== Metabolites identified in Arabidopsis thaliana tt4-2 plants expressing kava chalcone synthase ==

Arabidopsis thaliana tt4-2 mutants, which lack their own chalcone synthase and cannot make flavonoids, were transformed to express chalcone synthase from kava (Piper methysticum). If the kava enzyme is functional, it should restore the entry step into flavonoid biosynthesis.

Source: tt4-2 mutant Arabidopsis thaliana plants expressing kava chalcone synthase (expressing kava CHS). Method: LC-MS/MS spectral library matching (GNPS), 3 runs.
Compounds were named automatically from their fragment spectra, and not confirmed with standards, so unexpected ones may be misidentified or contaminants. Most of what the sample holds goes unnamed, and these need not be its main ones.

- 7-Methylsulfinylheptyl isothiocyanate — found in 3 of 3 runs
- Agmatine — found in 3 of 3 runs
- Arginine — found in 3 of 3 runs
- Asp-Phe — found in 3 of 3 runs
- Aspartic acid — found in 3 of 3 runs
- Citric acid — found in 3 of 3 runs
- Dihydroactinidiolide — found in 3 of 3 runs
- Dihydrokaempferol — found in 3 of 3 runs
- Glutamic acid — found in 3 of 3 runs
- Glutamine — found in 3 of 3 runs
- Loliolide — found in 3 of 3 runs
- Methionine — found in 3 of 3 runs
- N-Acetyltryptophan — found in 3 of 3 runs
- Pantothenic acid — found in 3 of 3 runs
- Proline — found in 3 of 3 runs
- Sinapic acid — found in 3 of 3 runs
- Sinapoyl malate — found in 3 of 3 runs
- Spermidine — found in 3 of 3 runs
- Spermine — found in 3 of 3 runs
- Sulforaphane — found in 3 of 3 runs
- Syringaldehyde — found in 3 of 3 runs
- Thr-Phe — found in 3 of 3 runs
- Tyrosine — found in 3 of 3 runs
- Asparaginyl-phenylalanine — found in 2 of 3 runs
- Glycyl-phenylalanine — found in 2 of 3 runs
- Indole-3-carboxylic acid — found in 2 of 3 runs
- Serine — found in 2 of 3 runs

The flavonoid intermediate dihydrokaempferol is among the matches, in line with the kava enzyme acting as a chalcone synthase in this background. The remaining identifications are mainly amino acids, polyamines, glucosinolate breakdown products and sinapate esters common to Arabidopsis extracts.